== RNA polymerase II-associated factor 1 homolog (PAF1) in Homo sapiens (entries 1 to 220 of 661) ==

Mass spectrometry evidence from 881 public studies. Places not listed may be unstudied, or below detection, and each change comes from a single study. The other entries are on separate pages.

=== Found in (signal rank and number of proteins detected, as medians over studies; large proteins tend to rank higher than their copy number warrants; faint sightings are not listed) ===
* RC-K8 cells [rank 340 of 7800 (1 study)]
* JJN-3 cells [rank 550 of 8400 (1 study)]
* NCI-H929 cells [rank 570 of 8500 (1 study)]
* Flp-In T-REx 293 cells [rank 640 of 8300 (1 study)]
* mammary xenograft tumor (Homo sapiens with Mus musculus) [rank 710 of 8100 (1 study)]
* cultured breast cell line [rank 720 of 6900 (1 study)]
* MCF7 and T47D cells [rank 880 of 7400 (1 study)]
* OCI-Ly1 cells [rank 970 of 7900 (1 study)]
* HMC3 cells [rank 1000 of 8100 (2 studies, 1000 to 1100)]
* brain organoids (Homo sapiens with Oropouche virus) [rank 880 of 5200 (1 study)]
* Mast97 cells [rank 1200 of 8700 (1 study)]
* LS180 cells [rank 1300 of 11000 (1 study)]
* embryoid bodies [rank 1100 of 7200 (1 study)]
* Flp-In 293 cells [rank 1200 of 7700 (1 study)]
* MAST109 cells [rank 1300 of 8700 (1 study)]
* T-ALL cells [rank 1200 of 7500 (1 study)]
* iPSC-derived neural cells [rank 1300 of 8300 (1 study)]
* K029A cells [rank 1200 of 6600 (1 study)]
* SU.86.86 cells [rank 1300 of 7900 (1 study)]
* HLE-B3 cells [rank 1000 of 4600 (1 study)]
* iPSC-derived midbrain progenitor cells [rank 1200 of 6700 (1 study)]
* CD4+ T cells [rank 1300 of 7700 (2 studies, 1300 to 1400)]
* BeWo b30 cells [rank 960 of 4000 (1 study)]
* MEL202 R625G-DEG cells [rank 1400 of 7900 (1 study)]
* A549 cells (Homo sapiens with Simian adenovirus Y25 with Severe acute respiratory syndrome coronavirus 2) [rank 1200 of 6400 (1 study)]
* Huh7 cells (Homo sapiens with SARS coronavirus) [rank 1200 of 6500 (1 study)]
* TEX cells [rank 1300 of 6800 (1 study)]
* Huh7 cells (Homo sapiens with MERS coronavirus) [rank 1300 of 6900 (1 study)]
* endothelial colony forming cells [rank 1400 of 8300 (1 study)]
* iPSC-derived neuronal cells [rank 1400 of 7600 (1 study)]
* KM12L4a cells [rank 1200 of 5600 (1 study)]
* cancer cell lines [rank 1300 of 6900 (2 studies, 1100 to 1500)]
* 293T cells (Homo sapiens with Severe acute respiratory syndrome coronavirus 2) [rank 1400 of 7600 (1 study)]
* LNCaP AI cells [rank 1300 of 6700 (1 study)]
* A375R cells [rank 1200 of 5600 (1 study)]
* SF188 cells [rank 850 of 2800 (1 study)]
* 293T cells [rank 1400 of 7600 (1 study)]
* cervical squamous cell carcinoma cells [rank 1300 of 6300 (1 study)]
* HEK293 Flp-In cells [rank 1500 of 8400 (1 study)]
* hESC-derived organoids [rank 1400 of 7200 (1 study)]
* prostate cancer cells [rank 1500 of 8400 (2 studies, 1300 to 1700)]
* naive pluripotent stem cells [rank 1100 of 4300 (1 study)]
* KCNR cells [rank 1600 of 8700 (1 study)]
* KMS-34 cells [rank 1200 of 4700 (1 study)]
* neural stem cells [rank 1600 of 8400 (2 studies, 1500 to 1600)]
* OPM-2 cells [rank 1600 of 8100 (1 study)]
* HPAC cells [rank 1400 of 6100 (1 study)]
* Hep3B2.1-7 cells [rank 1400 of 6600 (1 study)]
* MOLT-4 cells [rank 1300 of 5600 (2 studies)]
* Panc-1 cells [rank 1400 of 6200 (6 studies, 830 to 2100)]
* A549 cells (Homo sapiens with Human adenovirus C serotype 5) [rank 1300 of 5600 (1 study)]
* ovarian clear cell carcinoma cells [rank 1400 of 6100 (1 study)]
* NALM-6 cells [rank 1600 of 8100 (1 study)]
* VL-17A cells [rank 1400 of 6100 (1 study)]
* osteosarcoma cells [rank 1500 of 7100 (1 study)]
* SiHa cells (Homo sapiens with Human papillomavirus type 16) [rank 1100 of 3900 (1 study)]
* A2780 cells [rank 1400 of 6100 (4 studies, 830 to 1800)]
* 1BR3-hTERT cells [rank 1600 of 7400 (1 study)]
* giant cell tumor of bone cells [rank 1600 of 7000 (1 study)]
* neural progenitor cells [rank 1600 of 7300 (3 studies, 1400 to 2400)]
* colon cancer cells [rank 1500 of 6100 (1 study)]
* Huh7 cells (Homo sapiens with Severe acute respiratory syndrome coronavirus 2) [rank 1500 of 5900 (2 studies, 1400 to 1500)]
* stem cell-derived islets [rank 1300 of 4700 (1 study)]
* 1321N1 cells [rank 2000 of 11000 (1 study)]
* HAP1 cells [rank 1600 of 7000 (12 studies, middle half 1400 to 2000)]
* HFFF-TERT fibroblasts (Homo sapiens with Human betaherpesvirus 5) [rank 1600 of 7000 (2 studies, 1300 to 1900)]
* LP-1 cells [rank 1700 of 8100 (1 study)]
* NIH:OVCAR-3 cells [rank 1400 of 4900 (1 study)]
* KYSE-270 cells [rank 1800 of 8300 (1 study)]
* KBM-7 cells [rank 1700 of 7500 (1 study)]
* DAOY cells [rank 1500 of 5900 (2 studies, 1400 to 1700)]
* HSC-6 cells [rank 1100 of 3200 (1 study)]
* embryonic stem cells [rank 1700 of 7100 (6 studies, 860 to 2500)]
* LN-229 cells [rank 1100 of 2900 (1 study)]
* HK-2 cells (Homo sapiens with Severe acute respiratory syndrome coronavirus 2) [rank 1300 of 4300 (1 study)]
* TIG-3 cells [rank 1600 of 6700 (1 study)]
* dermal microvascular endothelial cells [rank 1600 of 6700 (2 studies, 1200 to 2100)]
* RPMI-8226 cells [rank 1600 of 6200 (2 studies, 790 to 2400)]
* A673 cells [rank 1600 of 5900 (2 studies, 1500 to 1600)]
* GP2d cells [rank 1600 of 6200 (1 study)]
* SNU-C5 cells (Homo sapiens with Escherichia coli) [rank 2000 of 9100 (1 study)]
* cholangiocytes [rank 1800 of 7500 (1 study)]
* 22Rv1 cells [rank 1600 of 5600 (6 studies, 810 to 2300)]
* HCT-15 cells [rank 1600 of 5900 (2 studies, 800 to 2400)]
* ARPE-19 cells [rank 1900 of 8300 (1 study)]
* T24 cells [rank 1900 of 7700 (2 studies, 1400 to 2300)]
* bone marrow mesenchymal stem cells [rank 1800 of 7100 (1 study)]
* A549-hACE2 cells [rank 1700 of 6700 (1 study)]
* OCI-AML2 cells [rank 1600 of 6100 (1 study)]
* HCCLM3 cells [rank 1600 of 5800 (1 study)]
* SK-MEL-147 cells [rank 1900 of 8000 (1 study)]
* A-498 cells [rank 1800 of 7400 (1 study)]
* THP-1 macrophages (Homo sapiens with Vaccinia virus) [rank 1800 of 7200 (1 study)]
* HEL92.1.7 cells [rank 1600 of 5800 (1 study)]
* RKO cells [rank 1600 of 5600 (8 studies, middle half 1400 to 2100)]
* pericytes (Homo sapiens with Severe acute respiratory syndrome coronavirus 2) [rank 1700 of 6500 (1 study)]
* AC16 cells (Homo sapiens with Severe acute respiratory syndrome coronavirus 2) [rank 1400 of 4400 (1 study)]
* SNU-C5 cells [rank 1900 of 8000 (1 study)]
* SK-BR-3 cells [rank 1600 of 5600 (3 studies, 1000 to 2700)]
* iPSC-derived macrophages [rank 1800 of 7200 (2 studies, 1400 to 2300)]
* SH-SY5Y cells [rank 1900 of 7500 (13 studies, middle half 1100 to 2300)]
* lymphoma cell lines [rank 2100 of 9100 (1 study)]
* induced pluripotent stem cells [rank 1800 of 7300 (18 studies, middle half 1400 to 2200)]
* Ewing sarcoma xenograft tumors (Homo sapiens with Mus musculus) [rank 1600 of 5600 (1 study)]
* A549-hACE2 cells (Homo sapiens with Severe acute respiratory syndrome coronavirus 2) [rank 1800 of 6700 (1 study)]
* T-REx-293 cells [rank 1800 of 7100 (2 studies, 1500 to 2200)]
* LM2 cells [rank 1900 of 7400 (1 study)]
* NCI-H1568 cells [rank 1800 of 7200 (1 study)]
* U937 cells [rank 1700 of 5800 (5 studies, 1400 to 2000)]
* AC16 cells [rank 1800 of 6500 (2 studies, 1600 to 1900)]
* cancer-associated fibroblasts [rank 1800 of 6400 (1 study)]
* U1 cells (Homo sapiens with Human immunodeficiency virus 1) [rank 1800 of 6400 (1 study)]
* NCM460 cells [rank 810 of 1300 (1 study)]
* Jurkat cells [rank 1800 of 6300 (16 studies, middle half 1500 to 2100)]
* SCC-25 cells [rank 1300 of 3300 (1 study)]
* tumor pericytes [rank 1700 of 5600 (1 study)]
* gastric cancer cell lines [rank 1900 of 7500 (1 study)]
* U-87 MG cells [rank 2000 of 7900 (2 studies, 1200 to 2700)]
* HMy2.C1R cells [rank 2000 of 7700 (1 study)]
* KM12 cells [rank 1700 of 5500 (2 studies, 710 to 2600)]
* H9 embryonic stem cells [rank 1500 of 4600 (1 study)]
* Calu-3 cells [rank 2000 of 7400 (2 studies, 1800 to 2100)]
* LPS141 cells [rank 2100 of 8200 (1 study)]
* LM3 cells [rank 1600 of 5300 (1 study)]
* neuroblastoma cells [rank 1400 of 3800 (1 study)]
* MD55A3 cells [rank 2000 of 7700 (1 study)]
* AMO-1 cells [rank 1400 of 3900 (2 studies, 990 to 1900)]
* SaOS-2 cells [rank 1700 of 5400 (2 studies, 1000 to 2300)]
* pericytes (Homo sapiens with Human immunodeficiency virus 1 with Severe acute respiratory syndrome coronavirus 2) [rank 1800 of 6500 (1 study)]
* SET-2 cells [rank 1800 of 5900 (1 study)]
* iPSC-derived neurons [rank 2000 of 7500 (4 studies, 1000 to 3500)]
* K562 cells [rank 1800 of 6100 (21 studies, middle half 1200 to 2100)]
* UT-7 cells [rank 1800 of 5900 (1 study)]
* MIA PaCa-2 cells [rank 1800 of 6100 (8 studies, middle half 1400 to 2800)]
* H1299 cells [rank 2000 of 7300 (3 studies, 1800 to 4000)]
* foreskin fibroblasts [rank 2000 of 7200 (1 study)]
* WaGa cells (Homo sapiens with Merkel cell polyomavirus) [rank 1500 of 4200 (1 study)]
* iPSC-derived endothelial cells [rank 1900 of 6700 (1 study)]
* skin tumor [rank 1900 of 6500 (1 study)]
* renal proximal tubular epithelial cells (Homo sapiens with BK polyomavirus) [rank 2000 of 7500 (1 study)]
* OVCAR-3 cells [rank 2200 of 8700 (2 studies, 2100 to 2200)]
* renal proximal tubular epithelial cells [rank 2000 of 7500 (1 study)]
* SNU-423 cells [rank 1900 of 6600 (1 study)]
* KG-1 cells [rank 1800 of 6000 (1 study)]
* KG-1a cells [rank 1800 of 6000 (1 study)]
* NB1 cells [rank 2200 of 8300 (2 studies, 1700 to 2600)]
* pluripotent stem cells [rank 1800 of 5600 (1 study)]
* PeTa cells [rank 1400 of 3700 (1 study)]
* AsPC-1 cells [rank 1700 of 5300 (2 studies, 1500 to 2000)]
* A549 cells [rank 1900 of 6300 (27 studies, middle half 1500 to 2300)]
* HaCaT cells [rank 2000 of 7100 (4 studies, 1800 to 2200)]
* LNCaP cells [rank 1800 of 6000 (7 studies, 1500 to 2300)]
* A375 cells [rank 1900 of 6000 (13 studies, middle half 1500 to 2300)]
* NCI-H292 cells [rank 1800 of 6000 (1 study)]
* stem cell-derived cerebral organoids [rank 1800 of 5600 (1 study)]
* Huh7 cells [rank 2100 of 7400 (9 studies, middle half 1600 to 2200)]
* Calu-3 cells (Homo sapiens with Severe acute respiratory syndrome coronavirus 2) [rank 2100 of 7400 (4 studies, 1600 to 2800)]
* MM6 cells [rank 1800 of 5900 (1 study)]
* MM.1S cells [rank 1800 of 5900 (7 studies, 840 to 2500)]
* EGI-1 cells [rank 1800 of 5800 (1 study)]
* IMR-90 cells [rank 2100 of 7500 (1 study)]
* A431 cells [rank 2200 of 7900 (3 studies, 2100 to 2400)]
* telencephalic organoids [rank 1900 of 5900 (1 study)]
* Mono-Mac-6 cells [rank 1900 of 6000 (1 study)]
* Ishikawa cells [rank 1800 of 5400 (2 studies, 1500 to 2100)]
* urothelial cells [rank 2100 of 7500 (1 study)]
* colon organoids [rank 2100 of 7500 (1 study)]
* peripheral blood AML blasts [rank 1800 of 5500 (1 study)]
* MUTZ-3 cells [rank 1600 of 4200 (1 study)]
* N/TERT-1 keratinocytes [rank 2000 of 6900 (1 study)]
* SKM-1 cells [rank 1900 of 6000 (1 study)]
* HT-29 cells [rank 2100 of 7500 (5 studies, 1100 to 2500)]
* peripheral blood leukemia cells [rank 1800 of 5600 (3 studies, 1800 to 2100)]
* TT cells [rank 2200 of 8100 (1 study)]
* urothelial cells (Homo sapiens with BK polyomavirus) [rank 2100 of 7500 (1 study)]
* breast cell lines [rank 1200 of 2300 (1 study)]
* HaCaT cells (Homo sapiens with Human alphaherpesvirus 1) [rank 1900 of 5800 (1 study)]
* Merkel cell carcinoma xenograft tumor (Homo sapiens with Mus musculus) [rank 2500 of 11000 (1 study)]
* A549 cells (Homo sapiens with Influenza A virus) [rank 2100 of 7100 (4 studies, 1700 to 2500)]
* hematopoietic stem cells [rank 1500 of 3500 (1 study)]
* HEK293 cells [rank 1900 of 6000 (45 studies, middle half 1600 to 2400)]
* Burkitt lymphoma tumor [rank 1700 of 4900 (1 study)]
* glioblastoma cells [rank 2000 of 6800 (4 studies, 1300 to 2800)]
* SIG-M5 cells [rank 1900 of 5800 (1 study)]
* MV4-11 cells [rank 2000 of 6700 (5 studies, 1900 to 2900)]
* C-28/I2 cells [rank 1500 of 3800 (1 study)]
* MCF-7 cells [rank 1900 of 5600 (24 studies, middle half 1500 to 2200)]
* SK-MEL-28 cells [rank 2100 of 7000 (2 studies, 2000 to 2100)]
* SK-MEL-2 cells [rank 2200 of 8000 (1 study)]
* leukemic stem/progenitor cells [rank 2200 of 7800 (1 study)]
* RS4;11 cells [rank 1900 of 5800 (1 study)]
* A1847 cells [rank 1700 of 4400 (1 study)]
* SNU-387 cells [rank 2000 of 6300 (2 studies, 1100 to 2900)]
* NCI-H660 cells [rank 2400 of 9500 (1 study)]
* HCT116 cells [rank 1800 of 5400 (32 studies, middle half 1500 to 2000)]
* choroid plexus organoids [rank 2000 of 6300 (1 study)]
* medulloblastoma [rank 2200 of 7700 (2 studies, 1500 to 2900)]
* BT-20 cells [rank 2000 of 6000 (2 studies, 1300 to 2700)]
* induced neurons [rank 2100 of 6700 (4 studies, 1000 to 4300)]
* HEK293T cells [rank 1900 of 5600 (40 studies, middle half 1400 to 2300)]
* double-positive cells [rank 1900 of 5800 (1 study)]
* lung microvascular endothelial cells [rank 1700 of 4600 (1 study)]
* A549 cells (Homo sapiens with Severe acute respiratory syndrome coronavirus 2) [rank 1700 of 4500 (3 studies, 1700 to 1800)]
* testis [rank 1900 of 5700 (1 study)]
* RERF-LC-KJ cells [rank 1500 of 3300 (1 study)]
* neurons [rank 2000 of 5800 (1 study)]
* THP-1 cells [rank 1800 of 5000 (16 studies, middle half 1400 to 2600)]
* WM239A cells [rank 2200 of 7200 (1 study)]
* BLM cells [rank 2300 of 7700 (1 study)]
* pancreatic neuroendocrine neoplasm [rank 2200 of 7000 (1 study)]
* HT-1080 cells [rank 2000 of 6200 (4 studies, 1300 to 2500)]
* Kasumi-1 cells [rank 1900 of 5000 (2 studies, 1600 to 2100)]
* JHOC-5 cells [rank 2200 of 6900 (2 studies, 2000 to 2400)]
* EBC-1 cells [rank 1800 of 5000 (2 studies, 970 to 2700)]
* fibroblasts (Homo sapiens with Human betaherpesvirus 5) [rank 2200 of 6900 (1 study)]
* BE(2)-C cells [rank 1900 of 5400 (2 studies, 1100 to 2800)]
* AML blasts [rank 1900 of 5000 (1 study)]
* peripheral blood mononuclear cells [rank 2100 of 6100 (4 studies, 1600 to 2700)]
* OV81.2 cells [rank 2200 of 7200 (1 study)]
* 451Lu cells [rank 1700 of 4000 (1 study)]